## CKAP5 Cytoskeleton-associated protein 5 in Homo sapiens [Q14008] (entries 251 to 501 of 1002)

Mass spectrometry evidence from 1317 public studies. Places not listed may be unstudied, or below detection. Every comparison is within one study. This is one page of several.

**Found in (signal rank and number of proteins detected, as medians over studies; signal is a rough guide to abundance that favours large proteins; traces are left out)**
induced neurons  #770 of 5900 (5 studies, 180 to 1400)
T24 cells  #770 of 5700 (3 studies, 110 to 1300)
SK-N-BE(2) cells  #820 of 6600 (2 studies, 410 to 1200)
trophectoderm-like cells  #940 of 8600 (1 study)
medulloblastoma  #890 of 7700 (2 studies, 720 to 1100)
iPSC-derived astrocytes  #840 of 6800 (4 studies, 270 to 1500)
BT-474 cells  #780 of 5800 (4 studies, 50 to 2100)
WaGa cells (Homo sapiens with Merkel cell polyomavirus)  #660 of 4200 (1 study)
neural stem cells  #940 of 8400 (2 studies, 820 to 1100)
PeTa cells  #630 of 3700 (1 study)
CCRF-CEM cells  #630 of 3600 (1 study)
92-1 cells  #560 of 2900 (1 study)
OCI-AML2 cells  #760 of 5200 (2 studies, 720 to 790)
activated CD4+ T cells  #610 of 3400 (1 study)
ChiPS4 cells  #650 of 3900 (1 study)
HMC3 cells  #940 of 8100 (2 studies, 400 to 1500)
HEK293 cells  #780 of 5500 (51 studies, middle half 460 to 1200)
pericytes (Homo sapiens with Severe acute respiratory syndrome coronavirus 2)  #850 of 6500 (1 study)
SaOS-2 cells  #780 of 5400 (2 studies, 370 to 1200)
IMR-32 cells  #600 of 3200 (1 study)
skin-derived mast cells  #680 of 4100 (1 study)
H1299 cells  #900 of 7300 (3 studies, 880 to 1500)
AsPC-1 cells  #670 of 4000 (3 studies, 320 to 1400)
UPMM2 cells  #590 of 3000 (1 study)
A375 cells  #820 of 5800 (15 studies, middle half 600 to 1100)
pluripotent stem cells  #810 of 5600 (1 study)
cancer-associated fibroblasts  #880 of 6700 (2 studies, 100 to 1700)
DKFZ-BT66 cells  #820 of 5700 (1 study)
iPSC-derived dopaminergic neurons  #1000 of 8800 (1 study)
hCMEC/D3 cells  #810 of 5500 (2 studies, 440 to 1200)
SK-MEL-239 cells  #740 of 4700 (1 study)
2-cell embryo  #850 of 6100 (1 study)
K562 cells  #840 of 5900 (23 studies, middle half 510 to 1100)
trophoblast stem cells  #790 of 5200 (2 studies, 190 to 1400)
UPMM3 cells  #620 of 3200 (1 study)
NCI-H1650 cells  #640 of 3300 (1 study)
glioblastoma stem cells  #600 of 2900 (2 studies, 270 to 920)
QBI-293 cells  #930 of 7000 (1 study)
KCNR cells  #1000 of 8700 (1 study)
N/TERT keratinocytes  #760 of 4700 (1 study)
HSMM-C3 cells  #720 of 4100 (1 study)
PNT1A cells  #820 of 5300 (1 study)
ovarian tumor  #960 of 7300 (3 studies, 360 to 1300)
neuroblastoma cells  #580 of 2700 (2 studies, 430 to 740)
fibroblasts  #860 of 5700 (6 studies, 120 to 1600)
IGROV1 cells  #820 of 5200 (1 study)
Jurkat cells  #870 of 5900 (18 studies, middle half 460 to 1100)
kidney cortex  #890 of 6200 (1 study)
PSN1 cells  #1100 of 8900 (1 study)
kidney tubulointerstitium  #940 of 6800 (1 study)
CD4+CCR6+ T cells  #810 of 5000 (1 study)
T-REx-293 cells  #960 of 7100 (2 studies, 420 to 1500)
451Lu cells  #720 of 4000 (1 study)
nasal epithelium ALI culture (Homo sapiens with Severe acute respiratory syndrome coronavirus 2)  #760 of 4300 (1 study)
cholangiocytes  #1000 of 7500 (1 study)
hepatic stellate cells  #920 of 6400 (1 study)
MOLT-16 cells  #670 of 3400 (1 study)
HFE cells  #470 of 1700 (1 study)
BxPC-3 cells  #670 of 3300 (3 studies, 670 to 990)
dermal lymphatic endothelial cells  #790 of 4600 (1 study)
SeAx cells  #690 of 3500 (1 study)
organotypic epidermis  #960 of 6700 (1 study)
heart left ventricle  #870 of 5500 (3 studies, 420 to 1400)
LNCaP cells  #840 of 5000 (8 studies, middle half 750 to 1100)
Ishikawa cells  #880 of 5400 (2 studies, 220 to 1500)
ARPE-19 cells  #970 of 6600 (2 studies, 280 to 1700)
neural progenitor cells  #910 of 5700 (5 studies, 690 to 1400)
iPSC-derived microglia  #980 of 6700 (2 studies, 210 to 1800)
medulloblastoma tumor  #1100 of 8300 (1 study)
pancreatic cancer cells  #960 of 6300 (3 studies, 390 to 1200)
nasal epithelium ALI culture  #800 of 4300 (1 study)
LM3 cells  #880 of 5300 (1 study)
iPSC-derived cardiomyocyte differentiation culture  #810 of 4400 (1 study)
UPMD2 cells  #690 of 3200 (1 study)
LOUCY cells  #740 of 3600 (1 study)
bronchial epithelial cells (Homo sapiens with Severe acute respiratory syndrome-related coronavirus)  #900 of 5400 (1 study)
synovial fibroblasts  #950 of 6000 (1 study)
KGN cells  #790 of 4100 (3 studies, 200 to 1200)
bronchial epithelial cells (Homo sapiens with Severe acute respiratory syndrome coronavirus 2)  #900 of 5400 (1 study)
SW480 cells  #990 of 6500 (9 studies, middle half 610 to 1300)
podocytes  #640 of 2700 (2 studies, 560 to 720)
OVCAR-8 cells  #960 of 6000 (3 studies, 78 to 1800)
cerebral organoids  #910 of 5400 (9 studies, middle half 670 to 1400)
mammary xenograft tumor (Homo sapiens with Mus musculus)  #1100 of 8100 (1 study)
HL-60 cells  #840 of 4600 (6 studies, 250 to 1700)
KARPAS-45 cells  #720 of 3400 (1 study)
LP-1 cells  #1100 of 8100 (1 study)
Tig120 fibroblasts  #740 of 3500 (1 study)
RH36 cells  #820 of 4300 (1 study)
trophectoderm stem cells  #690 of 3000 (1 study)
HEL cells  #940 of 5500 (1 study)
acute myeloid leukemia cells  #830 of 4300 (1 study)
THP-1 cells (Homo sapiens with Semliki Forest virus)  #890 of 4900 (1 study)
lymphoma cell lines  #1200 of 9100 (1 study)
SNU-387 cells  #1000 of 6300 (2 studies, 300 to 1700)
MNT-1 cells  #960 of 5800 (2 studies, 590 to 1300)
C-33 A cells  #470 of 1400 (1 study)
neural stem cell spheroids  #650 of 2600 (1 study)
RPTEC/TERT1 cells  #740 of 3300 (2 studies, 710 to 760)
HSB-2 cells  #740 of 3300 (1 study)
peripheral blood leukemia cells  #960 of 5600 (3 studies, 860 to 1100)
SGBS preadipocytes  #650 of 2600 (1 study)
PC-3 cells  #970 of 5800 (10 studies, middle half 730 to 1300)
dental pulp stem cells  #850 of 4400 (1 study)
NB4 cells  #900 of 4900 (2 studies, 540 to 1300)
pancreatic duct-like organoids  #920 of 5200 (2 studies, 660 to 1200)
SK-MEL-147 cells  #1200 of 8000 (1 study)
peripheral blood AML blasts  #960 of 5500 (1 study)
RPMI-8226 cells  #900 of 4900 (3 studies, 280 to 1100)
myotubes  #760 of 3500 (2 studies, 710 to 810)
HPAC cells  #850 of 4300 (2 studies, 460 to 1200)
RERF-LC-KJ cells  #740 of 3300 (1 study)
RD cells  #1200 of 7700 (2 studies, 1000 to 1300)
BJ fibroblasts  #670 of 2500 (1 study)
NT2 cells  #1000 of 6100 (2 studies, 1000 to 1100)
Flp-In 293 cells  #1200 of 7700 (1 study)
MM.1S cells  #1000 of 5600 (8 studies, middle half 350 to 1200)
OCI cells  #720 of 2900 (1 study)
EA.hy926 cells  #1200 of 7900 (2 studies, 870 to 1500)
T47D cells  #880 of 4300 (8 studies, middle half 260 to 1200)
glioblastoma cells  #960 of 5000 (6 studies, 52 to 2000)
HaCaT cells  #950 of 4900 (6 studies, 210 to 1400)
enteroids  #1100 of 6300 (1 study)
iPSC-derived endothelial cells  #1100 of 6700 (1 study)
temporal cortex  #940 of 4800 (2 studies, 790 to 1100)
HEK293A cells  #900 of 4400 (1 study)
induced regulatory T cells  #810 of 3500 (1 study)
SW1463 cells  #1300 of 8600 (1 study)
Panc-1 cells  #1000 of 5600 (8 studies, middle half 820 to 1200)
ALL-SIL cells  #790 of 3300 (1 study)
dorsolateral prefrontal cortex  #740 of 2800 (1 study)
hepatic progenitor cells  #810 of 3400 (1 study)
NCI-H1975 cells  #1000 of 5500 (2 studies, 980 to 1100)
AC16 cells  #1100 of 6500 (2 studies, 1000 to 1200)
HUVEC  #1100 of 6500 (5 studies, 480 to 2200)
SH-SY5Y cells  #1200 of 7100 (15 studies, middle half 480 to 1400)
colorectal cancer organoids  #1100 of 6200 (3 studies, 140 to 1700)
MelJuSo cells  #1000 of 5000 (2 studies, 810 to 1200)
CHLA-266 cells  #740 of 2700 (1 study)
SW48 cells  #820 of 3400 (1 study)
NCH82 cells  #720 of 2600 (1 study)
lung microvascular endothelial cells  #960 of 4600 (1 study)
H4 neuroglioma cells  #840 of 3500 (1 study)
CD8+ CAR-T cells  #1100 of 6400 (1 study)
bronchial epithelial cells  #870 of 3700 (3 studies, 580 to 1500)
SUIT-2.028 cells  #600 of 1700 (1 study)
22Rv1 cells  #1000 of 5100 (9 studies, middle half 830 to 1300)
HEK293T cells (Homo sapiens with Severe acute respiratory syndrome coronavirus 2)  #1100 of 5200 (1 study)
MEG-01 cells  #1300 of 7300 (2 studies, 990 to 1500)
EGI-1 cells  #1100 of 5800 (1 study)
DAOY cells  #1100 of 5900 (2 studies, 690 to 1600)
cortical neurons  #680 of 2200 (1 study)
breast cell lines  #710 of 2300 (1 study)
HD-MB03 cells  #970 of 4300 (2 studies, 950 to 990)
MCF-7 cells  #1000 of 4600 (32 studies, middle half 700 to 1500)
cerebellar cortex  #570 of 1500 (1 study)
AMO-1 cells  #930 of 3900 (2 studies, 250 to 1600)
HMy2.C1R cells  #1300 of 7700 (1 study)
iPSC-derived midbrain progenitor cells  #1200 of 6700 (1 study)
A431/CCKBR cells  #880 of 3500 (1 study)
JSQ-3 cells  #850 of 3300 (1 study)
head and neck squamous cell carcinoma tumor  #1400 of 9200 (1 study)
H292 cells  #610 of 1700 (1 study)
MIA PaCa-2 cells  #1100 of 5100 (13 studies, middle half 620 to 1200)
germinal vesicle oocytes  #1200 of 6000 (1 study)
MO3.13 cells  #740 of 2400 (2 studies, 600 to 880)
SCC61 cells  #870 of 3300 (1 study)
Huh1 cells  #1200 of 5900 (2 studies, 400 to 1900)
OV81.2 cells  #1300 of 7200 (1 study)
LUHMES cells  #1100 of 4700 (2 studies, 1000 to 1100)
LS174T cells  #1100 of 4700 (2 studies, 720 to 1400)
brain organoids (Homo sapiens with Oropouche virus)  #1100 of 5200 (1 study)
myoblasts  #800 of 2700 (2 studies, 590 to 1000)
A549-ACE2 cells (Homo sapiens with Severe acute respiratory syndrome-related coronavirus)  #1200 of 5700 (1 study)
HT-29 cells  #1400 of 7500 (5 studies, 130 to 1700)
Purkinje cells  #910 of 3400 (1 study)
JHOC-5 cells  #1300 of 6900 (2 studies, 960 to 1600)
MCF7-TR cells  #560 of 1300 (1 study)
cerebral cortex  #1200 of 5500 (5 studies, 320 to 1700)
Ramos cells  #1100 of 4500 (5 studies, 380 to 1500)
pancreatic tumor  #1400 of 8200 (2 studies, 720 to 2100)
OPM-2 cells  #1400 of 8100 (1 study)
SCaBER cells  #1200 of 5400 (1 study)
iPSC-derived podocytes  #920 of 3400 (1 study)
RPE1 cells  #980 of 3800 (4 studies, 500 to 1000)
pancreatic cancer cell lines  #940 of 3500 (1 study)
H1792 cells  #860 of 2900 (1 study)
telencephalic organoids  #1200 of 5900 (1 study)
SUP-T1 cells  #830 of 2700 (2 studies, 440 to 1200)
hTERT-BJ-5ta fibroblasts  #780 of 2300 (1 study)
Merkel cell carcinoma xenograft tumor (Homo sapiens with Mus musculus)  #1700 of 11000 (1 study)
BT40 cells  #1100 of 4600 (1 study)
astrocytes  #1000 of 4000 (3 studies, 430 to 2400)
myoblasts (Homo sapiens with Zika virus)  #930 of 3300 (1 study)
temporal lobe  #1000 of 3800 (1 study)
brain  #1100 of 4700 (5 studies, 600 to 1600)
CD4+ T cells  #1200 of 5200 (4 studies, 710 to 1600)
H226 cells  #920 of 3100 (1 study)
ECRF24 cells  #940 of 3300 (1 study)
DLD-1 cells  #1000 of 3800 (9 studies, middle half 860 to 1300)
right atrium  #1200 of 5200 (2 studies, 730 to 1700)
ventricular zone  #840 of 2600 (1 study)
CaOV3 cells  #1200 of 5000 (1 study)
cortical plate  #840 of 2600 (1 study)
U-87 MG cells  #1200 of 5200 (4 studies, 520 to 1600)
brain microvascular endothelial cells  #1200 of 4900 (5 studies, 850 to 1400)
Huh7 cells  #1400 of 7300 (10 studies, middle half 490 to 1900)
pancreatic stellate cells  #1100 of 4200 (1 study)
differentiated neurons  #950 of 3200 (1 study)
N/TERT-1 keratinocytes  #1400 of 6900 (1 study)
HEK293 Flp-In cells  #1500 of 8400 (1 study)
MOLM-13 cells  #1200 of 4800 (4 studies, 1000 to 1500)
cerebellum  #1000 of 3700 (5 studies, 340 to 1300)
colon organoids  #1200 of 5400 (2 studies, 380 to 2100)
macrophages  #1000 of 3600 (2 studies, 890 to 1100)
lung  #1300 of 5800 (5 studies, 520 to 2800)
muscle-tendon tissue  #940 of 3000 (1 study)
OE33 cells  #1200 of 4600 (2 studies, 970 to 1400)
keratinocytes  #1100 of 4100 (6 studies, 480 to 1500)
CD34+ bone marrow cells  #1100 of 4100 (1 study)
prostate cancer cells  #1200 of 4500 (4 studies, 440 to 2200)
substantia nigra  #1200 of 5000 (2 studies, 980 to 1500)
NUGC-4 cells  #840 of 2300 (1 study)
ACHN cells  #1000 of 3400 (1 study)
iPSC-derived cardiomyocytes  #1200 of 4600 (8 studies, middle half 890 to 1600)
hepatocyte-like cells  #1000 of 3300 (1 study)
SQ20B cells  #990 of 3200 (1 study)
RCC4 cells  #1400 of 6300 (1 study)
double-positive cells  #1300 of 5800 (1 study)
dentate gyrus  #1200 of 4900 (1 study)
HPAF-II cells  #920 of 2700 (3 studies, 880 to 1300)
neuroepithelial stem cells  #1000 of 3200 (1 study)
brainstem organoids  #980 of 3000 (1 study)
bone marrow-derived mesenchymal stromal cells  #460 of 650 (1 study)
MFM223 and MDA-MB-231 cells  #1500 of 6900 (1 study)
WM-266-4 cells  #890 of 2500 (1 study)
786-O cells  #780 of 1900 (2 studies, 700 to 870)
MCF10A cells  #1400 of 5600 (9 studies, middle half 760 to 1500)
OVCAR-3 cells  #1700 of 8700 (2 studies, 1400 to 2000)
NUGC cells  #860 of 2200 (1 study)
monocyte-derived macrophages  #1400 of 5700 (7 studies, 760 to 3600)
AGS cells  #1300 of 5300 (3 studies, 1100 to 1500)
LX-2 cells  #1600 of 7300 (2 studies, 1300 to 1800)
craniopharyngioma  #1100 of 3600 (1 study)
white matter  #930 of 2600 (5 studies, 170 to 1200)
prostate cancer organoids  #1500 of 7100 (1 study)
HepAD38 cells  #1200 of 4400 (1 study)
BT-20 cells  #1400 of 6000 (2 studies, 310 to 2500)
SK-BR-3 cells  #1400 of 5600 (3 studies, 72 to 1900)
cardiac organoids  #1300 of 5200 (2 studies, 990 to 1700)
naive T cells  #1400 of 5400 (1 study)